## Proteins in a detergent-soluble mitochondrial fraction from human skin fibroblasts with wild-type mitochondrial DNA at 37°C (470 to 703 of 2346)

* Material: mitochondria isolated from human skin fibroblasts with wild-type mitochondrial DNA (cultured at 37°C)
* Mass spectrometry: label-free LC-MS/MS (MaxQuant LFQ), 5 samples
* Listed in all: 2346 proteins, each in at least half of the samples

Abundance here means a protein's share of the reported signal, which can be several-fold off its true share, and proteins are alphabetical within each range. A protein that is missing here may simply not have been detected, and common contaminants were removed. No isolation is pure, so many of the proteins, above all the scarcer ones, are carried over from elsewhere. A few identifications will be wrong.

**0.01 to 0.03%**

| symbol | protein name | usual location |
| --- | --- | --- |
| ABHD11 | sn-1-specific diacylglycerol lipase ABHD11 | mitochondrion |
| ACOT13 | Acyl-coenzyme A thioesterase 13 | cytoplasm and cytosol |
| ACOX1 | Peroxisomal acyl-coenzyme A oxidase 1 | peroxisome |
| ACSL3 | Fatty acid CoA ligase Acsl3 | mitochondrion and peroxisome |
| ACTN1 | Alpha-actinin-1 | cytoplasm and cytoskeleton |
| ACTR3 | Actin-related protein 3 | cytoplasm and cytoskeleton |
| ADPGK | ADP-dependent glucokinase | secreted |
| AFG3L2 | Mitochondrial inner membrane m-AAA protease component AFG3L2 | mitochondrion |
| ALDH1L1 | Cytosolic 10-formyltetrahydrofolate dehydrogenase | cytoplasm and cytosol |
| ALDH9A1 | 4-trimethylaminobutyraldehyde dehydrogenase | cytoplasm and cytosol |
| ALYREF | THO complex subunit 4 | nucleus and cytoplasm |
| APOOL | MICOS complex subunit MIC27 | mitochondrion |
| ARMCX3 | Armadillo repeat-containing X-linked protein 3 | mitochondrion and cytoplasm |
| ATP2B1 | Plasma membrane calcium-transporting ATPase 1 | cell membrane and basolateral cell membrane |
| ATP5F1D | ATP synthase F(1) complex subunit delta, mitochondrial | mitochondrion |
| ATP5MK | ATP synthase F(0) complex subunit k, mitochondrial | mitochondrion |
| B4DLN1 | Mitochondrial dicarboxylate carrier |  |
| BCKDHA | 2-oxoisovalerate dehydrogenase subunit alpha, mitochondrial | mitochondrion |
| BPNT2 | Golgi-resident adenosine 3',5'-bisphosphate 3'-phosphatase | Golgi |
| BST1 | ADP-ribosyl cyclase/cyclic ADP-ribose hydrolase 2 | cell membrane |
| CAP1 | Adenylyl cyclase-associated protein 1 | cell membrane |
| CAPRIN1 | Caprin-1 | cytoplasm and cytoplasmic ribonucleoprotein granule |
| CAPZB | F-actin-capping protein subunit beta |  |
| CCAR1 | Cell division cycle and apoptosis regulator protein 1 | cytoplasm and perinuclear region |
| CD248 | Endosialin | membrane |
| CDC42 | Cell division control protein 42 homolog | cell membrane and cytoplasm |
| CDH13 | Cadherin-13 | cell membrane and cytoplasm |
| CDH2 | Cadherin-2 | cell membrane and sarcolemma |
| CDK5RAP3 | CDK5 regulatory subunit-associated protein 3 | endoplasmic reticulum and cytoplasm |
| CES1 | Liver carboxylesterase 1 | endoplasmic reticulum and cytoplasm |
| CLGN | Calmegin | endoplasmic reticulum |
| CLTC | Clathrin heavy chain 1 | cytoplasmic vesicle membrane and membrane |
| COL5A1 | Collagen alpha-1(V) chain | secreted and extracellular space |
| COX5A | Cytochrome c oxidase subunit 5A, mitochondrial | mitochondrion |
| CPSF6 | Cleavage and polyadenylation specificity factor subunit 6 | nucleus and nucleoplasm |
| CTHRC1 | Collagen triple helix repeat-containing protein 1 | secreted and extracellular space |
| CTSD | Cathepsin D | lysosome and melanosome |
| DAB2 | Disabled homolog 2 | cytoplasm and cytoplasmic vesicle |
| DCN | Decorin | secreted and extracellular space |
| DDX5 | Probable ATP-dependent RNA helicase DDX5 | nucleus and nucleolus |
| DHCR24 | Delta(24)-sterol reductase | endoplasmic reticulum and Golgi |
| DNAJC11 | DnaJ homolog subfamily C member 11 | mitochondrion |
| DNAJC3 | DnaJ homolog subfamily C member 3 | endoplasmic reticulum |
| DPP4 | Dipeptidyl peptidase 4 | secreted and cell membrane |
| DUT | Deoxyuridine 5'-triphosphate nucleotidohydrolase, mitochondrial | nucleus and mitochondrion |
| DYNC1H1 | Cytoplasmic dynein 1 heavy chain 1 | cytoplasm and cytoskeleton |
| ECE1 | Endothelin-converting enzyme 1 | cell membrane |
| ECH1 | Delta(3,5)-Delta(2,4)-dienoyl-CoA isomerase, mitochondrial | mitochondrion and peroxisome |
| EGFR | Epidermal growth factor receptor | cell membrane and endoplasmic reticulum |
| ENAH | Protein enabled homolog | cytoplasm and cytoskeleton |
| ENPP1 | Ectonucleotide pyrophosphatase/phosphodiesterase family member 1 | cell membrane and basolateral cell membrane |
| EPRS1 | Bifunctional glutamate/proline--tRNA ligase | cytoplasm and cytosol |
| ERGIC1 | Endoplasmic reticulum-Golgi intermediate compartment protein 1 | endoplasmic reticulum and Golgi |
| ESYT2 | Extended synaptotagmin-2 | cell membrane and endoplasmic reticulum |
| ETFDH | Electron transfer flavoprotein-ubiquinone oxidoreductase, mitochondrial | mitochondrion |
| EZR | Ezrin | apical cell membrane and cell projection |
| F3 | Tissue factor | membrane and secreted |
| FAM3C | Protein FAM3C | secreted and cytoplasmic vesicle |
| FAS | Tumor necrosis factor receptor superfamily member 6 | cell membrane and membrane raft |
| FHL2 | Four and a half LIM domains protein 2 | cytoplasm and nucleus |
| FKBP3 | Peptidyl-prolyl cis-trans isomerase FKBP3 | nucleus |
| G3BP1 | Ras GTPase-activating protein-binding protein 1 | cytoplasm and cytosol |
| GALNT5 | Polypeptide N-acetylgalactosaminyltransferase 5 | Golgi |
| GARS1 | Glycine--tRNA ligase | cytoplasm and cell projection |
| GLIPR2 | Golgi-associated plant pathogenesis-related protein 1 | Golgi |
| GPNMB | Transmembrane glycoprotein NMB | cell membrane and melanosome membrane |
| GRHPR | Glyoxylate reductase/hydroxypyruvate reductase |  |
| GRN | Progranulin | secreted and lysosome |
| GRSF1 | G-rich sequence factor 1 | mitochondrion and cytoplasm |
| H1-5 | Histone H1.5 | nucleus and chromosome |
| HEXB | Beta-hexosaminidase subunit beta | lysosome and cytoplasmic vesicle |
| HLA-C | HLA class I histocompatibility antigen, C alpha chain | cell membrane and endoplasmic reticulum |
| HM13 | Signal peptide peptidase | endoplasmic reticulum and membrane |
| HNRNPAB | Heterogeneous nuclear ribonucleoprotein A/B | nucleus and cytoplasm |
| HSD17B12 | Very-long-chain 3-oxoacyl-CoA reductase | endoplasmic reticulum |
| HSP90AB1 | Heat shock protein HSP 90-beta | cytoplasm and melanosome |
| HSPA1B/HSPA1A | Heat shock 70 kDa protein 1B | cytoplasm and cytoskeleton |
| HSPB1 | Heat shock protein beta-1 | cytoplasm and nucleus |
| HTRA2 | Serine protease HTRA2, mitochondrial | mitochondrion and endoplasmic reticulum |
| ILF2 | Interleukin enhancer-binding factor 2 | nucleus and nucleolus |
| ILF3 | Interleukin enhancer-binding factor 3 | nucleus and nucleolus |
| ITGA11 | Integrin alpha-11 | membrane |
| ITGA2 | Integrin alpha-2 | membrane |
| ITGA4 | Integrin alpha-4 | membrane |
| ITGA6 | Integrin alpha-6 | cell membrane |
| ITGB5 | Integrin beta-5 | cell membrane |
| KGD4 | Alpha-ketoglutarate dehydrogenase component 4 | mitochondrion |
| KHDRBS1 | KH domain-containing, RNA-binding, signal transduction-associated protein 1 | nucleus and cytoplasm |
| KPNA2 | Importin subunit alpha-1 | cytoplasm and nucleus |
| LAMP2 | Lysosome-associated membrane glycoprotein 2 | lysosome and endosome membrane |
| LIN7C | Protein lin-7 homolog C | cell membrane and basolateral cell membrane |
| LSS | Lanosterol synthase | endoplasmic reticulum |
| MAN2A1 | Alpha-mannosidase 2 | Golgi |
| MAP1B | Microtubule-associated protein 1B | cytoplasm and cytoskeleton |
| MAP4 | Microtubule-associated protein 4 | cytoplasm and cytoskeleton |
| MATR3 | Matrin-3 | nucleus |
| MCCC1 | Methylcrotonoyl-CoA carboxylase subunit alpha, mitochondrial | mitochondrion |
| ME2 | NAD-dependent malic enzyme, mitochondrial | mitochondrion |
| MESD | LRP chaperone MESD | endoplasmic reticulum |
| MFF | Mitochondrial fission factor | mitochondrion and peroxisome |
| MGST1 | Microsomal glutathione S-transferase 1 | endoplasmic reticulum and mitochondrion |
| MGST3 | Glutathione S-transferase 3, mitochondrial | mitochondrion |
| MIA3 | Transport and Golgi organization protein 1 homolog | endoplasmic reticulum |
| MLEC | Malectin | endoplasmic reticulum |
| MME | Neprilysin | cell membrane |
| MMP14 | Matrix metalloproteinase-14 | cell membrane and melanosome |
| MMUT | Methylmalonyl-CoA mutase, mitochondrial | mitochondrion and cytoplasm |
| MPP2 | MAGUK p55 subfamily member 2 | cytoplasm and cytoskeleton |
| MPRIP | Myosin phosphatase Rho-interacting protein | cytoplasm and cytoskeleton |
| MRPL1 | Large ribosomal subunit protein uL1m | mitochondrion |
| MRPL3 | Large ribosomal subunit protein uL3m | mitochondrion |
| MRPL37 | Large ribosomal subunit protein mL37 | mitochondrion |
| MRPL39 | Large ribosomal subunit protein mL39 | mitochondrion |
| MRPL9 | Large ribosomal subunit protein bL9m | mitochondrion |
| MRPS18A | Large ribosomal subunit protein mL66 | mitochondrion |
| MRPS18B | Small ribosomal subunit protein mS40 | mitochondrion |
| MRPS31 | Small ribosomal subunit protein mS31 | mitochondrion |
| MRPS35 | Small ribosomal subunit protein mS35 | mitochondrion |
| MTDH | Protein LYRIC | endoplasmic reticulum and nucleus |
| MTHFD1 | C-1-tetrahydrofolate synthase, cytoplasmic | cytoplasm |
| MYDGF | Myeloid-derived growth factor | secreted and endoplasmic reticulum |
| MYL9 | Myosin regulatory light polypeptide 9 | cytoplasm and cytoskeleton |
| MYO1B | Unconventional myosin-Ib |  |
| NADK2 | NAD kinase 2, mitochondrial | mitochondrion |
| NDUFA12 | NADH dehydrogenase [ubiquinone] 1 alpha subcomplex subunit 12 | mitochondrion |
| NDUFA7 | NADH dehydrogenase [ubiquinone] 1 alpha subcomplex subunit 7 | mitochondrion |
| NDUFS3 | NADH dehydrogenase [ubiquinone] iron-sulfur protein 3, mitochondrial | mitochondrion |
| NDUFS5 | NADH dehydrogenase [ubiquinone] iron-sulfur protein 5 | mitochondrion |
| NDUFS6 | NADH dehydrogenase [ubiquinone] iron-sulfur protein 6, mitochondrial | mitochondrion |
| NFS1 | Cysteine desulfurase | mitochondrion and cytoplasm |
| NHERF2 | Na(+)/H(+) exchange regulatory cofactor NHE-RF2 | endomembrane system and nucleus |
| NONO | Non-POU domain-containing octamer-binding protein | nucleus and nucleolus |
| PALLD | Palladin | cytoplasm and cytoskeleton |
| PCBP2 | Poly(rC)-binding protein 2 | nucleus and cytoplasm |
| PCOLCE | Procollagen C-endopeptidase enhancer 1 | secreted |
| PDGFRB | Platelet-derived growth factor receptor beta | cell membrane and cytoplasmic vesicle |
| PDHX | Pyruvate dehydrogenase protein X component, mitochondrial | mitochondrion |
| PDIA5 | Protein disulfide-isomerase A5 | endoplasmic reticulum |
| PDLIM4 | PDZ and LIM domain protein 4 | cytoplasm and cytoskeleton |
| PGRMC2 | Membrane-associated progesterone receptor component 2 | membrane and nucleus |
| PHGDH | D-3-phosphoglycerate dehydrogenase |  |
| PICALM | Phosphatidylinositol-binding clathrin assembly protein | cell membrane and membrane |
| PLOD2 | Procollagen-lysine,2-oxoglutarate 5-dioxygenase 2 |  |
| PML | Protein PML | nucleus and nucleoplasm |
| PODXL | Podocalyxin | apical cell membrane and cell projection |
| POR | NADPH--cytochrome P450 reductase | endoplasmic reticulum |
| PPP1CA | Serine/threonine-protein phosphatase PP1-alpha catalytic subunit | cytoplasm and nucleus |
| PPP1R12A | Protein phosphatase 1 regulatory subunit 12A | cytoplasm and cytoskeleton |
| PPP1R18 | Phostensin | cytoplasm and cytoskeleton |
| PROCR | Endothelial protein C receptor | membrane |
| PSAP | Prosaposin | lysosome and secreted |
| PSMA6 | Proteasome subunit alpha type-6 | cytoplasm and nucleus |
| PSMC1 | 26S proteasome regulatory subunit 4 | cytoplasm and nucleus |
| PSMC2 | 26S proteasome regulatory subunit 7 | cytoplasm |
| PSMC3 | 26S proteasome regulatory subunit 6A | cytoplasm and nucleus |
| PSMC5 | 26S proteasome regulatory subunit 8 | cytoplasm and nucleus |
| PSMC6 | 26S proteasome regulatory subunit 10B | cytoplasm and nucleus |
| PTGES2 | Prostaglandin E synthase 2 | Golgi and cytoplasm |
| RAB11B/RAB11A | Ras-related protein Rab-11B | recycling endosome membrane and cytoplasmic vesicle |
| RAB18 | Ras-related protein Rab-18 | endoplasmic reticulum and Golgi |
| RAB21 | Ras-related protein Rab-21 | endoplasmic reticulum and Golgi |
| RAB6A | Ras-related protein Rab-6A | Golgi and cytoplasmic vesicle |
| RAC1/RAC3 | Ras-related C3 botulinum toxin substrate 1 | cell membrane and melanosome |
| RACK1 | Small ribosomal subunit protein RACK1 | cell membrane and cytoplasm |
| RAI14 | Ankycorbin | cytoplasm and cytoskeleton |
| RBBP4 | Histone-binding protein RBBP4 | nucleus and chromosome |
| RBM25 | RNA-binding protein 25 | nucleus and cytoplasm |
| RECK | Reversion-inducing cysteine-rich protein with Kazal motifs | cell membrane |
| RHOA | Transforming protein RhoA | cell membrane and cytoplasm |
| RPL10 | Large ribosomal subunit protein uL16 | cytoplasm |
| RPL10A | Large ribosomal subunit protein uL1 | cytoplasm |
| RPL11 | Large ribosomal subunit protein uL5 | nucleus and nucleolus |
| RPL19 | Large ribosomal subunit protein eL19 | cytoplasm |
| RPL21 | Large ribosomal subunit protein eL21 | cytoplasm and cytosol |
| RPL23A | Large ribosomal subunit protein uL23 | cytoplasm and nucleus |
| RPL27 | Large ribosomal subunit protein eL27 | cytoplasm and cytosol |
| RPL27A | Large ribosomal subunit protein uL15 | cytoplasm |
| RPL29 | Large ribosomal subunit protein eL29 | cytoplasm |
| RPL30 | Large ribosomal subunit protein eL30 | cytoplasm |
| RPL31 | Large ribosomal subunit protein eL31 | cytoplasm |
| RPL32 | Large ribosomal subunit protein eL32 | cytoplasm |
| RPL8 | Large ribosomal subunit protein uL2 | cytoplasm |
| RPS20 | Small ribosomal subunit protein uS10 | cytoplasm |
| RPS3A | Small ribosomal subunit protein eS1 | cytoplasm and nucleus |
| RPS7 | Small ribosomal subunit protein eS7 | cytoplasm and cytoskeleton |
| RPS8 | Small ribosomal subunit protein eS8 | cytoplasm and membrane |
| RRAS | Ras-related protein R-Ras | cell membrane |
| RTN4 | Reticulon-4 | endoplasmic reticulum and cell membrane |
| RUVBL1 | RuvB-like 1 | nucleus and nucleoplasm |
| SAMM50 | Sorting and assembly machinery component 50 homolog | mitochondrion and cytoplasm |
| SARNP | SAP domain-containing ribonucleoprotein | nucleus |
| SARS2 | Serine--tRNA ligase, mitochondrial | mitochondrion |
| SCCPDH | Saccharopine dehydrogenase-like oxidoreductase |  |
| SCRIB | Protein scribble homolog | cell membrane and cell junction |
| SEC22B | Vesicle-trafficking protein SEC22b | endoplasmic reticulum and Golgi |
| SEPTIN2 | Septin-2 | cytoplasm and cytoskeleton |
| SEPTIN7 | Septin-7 | cytoplasm and chromosome |
| SEPTIN9 | Septin-9 | cytoplasm and cytoskeleton |
| SERPINE1 | Plasminogen activator inhibitor 1 | secreted |
| SET/SETSIP | Protein SET | cytoplasm and cytosol |
| SF3B1 | Splicing factor 3B subunit 1 | nucleus |
| SF3B3 | Splicing factor 3B subunit 3 | nucleus |
| SGCD | Delta-sarcoglycan | cell membrane and sarcolemma |
| SLC1A5 | Neutral amino acid transporter B(0) | cell membrane and melanosome |
| SNRPA1 | U2 small nuclear ribonucleoprotein A' | nucleus |
| SNRPD3 | Small nuclear ribonucleoprotein Sm D3 | cytoplasm and cytosol |
| SNTB2 | Beta-2-syntrophin | membrane and cytoplasmic vesicle |
| SPECC1L | Cytospin-A | cytoplasm and cytoskeleton |
| SRPRA | Signal recognition particle receptor subunit alpha | endoplasmic reticulum |
| SRPRB | Signal recognition particle receptor subunit beta | endoplasmic reticulum |
| SRRM2 | Serine/arginine repetitive matrix protein 2 | nucleus |
| SRRT | Serrate RNA effector molecule homolog | nucleus and nucleoplasm |
| SRSF3 | Serine/arginine-rich splicing factor 3 | nucleus and cytoplasm |
| TAGLN | Transgelin | cytoplasm |
| TGFBI | Transforming growth factor-beta-induced protein ig-h3 | secreted and extracellular space |
| THRAP3 | Thyroid hormone receptor-associated protein 3 | nucleus and nucleoplasm |
| TIMM50 | Mitochondrial import inner membrane translocase subunit TIM50 | mitochondrion and nucleus |
| TIMP1 | Metalloproteinase inhibitor 1 | secreted |
| TJP1 | Zona occludens protein 1 |  |
| TKT | Transketolase |  |
| TMEM119 | Transmembrane protein 119 | cell membrane and cytoplasm |
| TMOD3 | Tropomodulin-3 | cytoplasm and cytoskeleton |
| TMX1 | Thioredoxin-related transmembrane protein 1 | endoplasmic reticulum and mitochondrion |
| TNS1 | Tensin-1 | cell surface and cell junction |
| TOR1AIP2 | Torsin-1A-interacting protein 2 | endoplasmic reticulum and nucleus |
| TPI1 | Triosephosphate isomerase | cytoplasm |
| TRPV2 | Transient receptor potential cation channel subfamily V member 2 | cell membrane and cytoplasm |
| TST | Thiosulfate sulfurtransferase | mitochondrion |
| TUBB6 | Tubulin beta-6 chain | cytoplasm and cytoskeleton |
| TXNRD2 | Thioredoxin reductase 2, mitochondrial | mitochondrion |
| UFL1 | E3 UFM1-protein ligase 1 | endoplasmic reticulum and cytoplasm |
| VAPB | Vesicle-associated membrane protein-associated protein B/C | endoplasmic reticulum |
| YBX1 | Y-box-binding protein 1 | cytoplasm and nucleus |
| ZMPSTE24 | CAAX prenyl protease 1 homolog | endoplasmic reticulum and nucleus |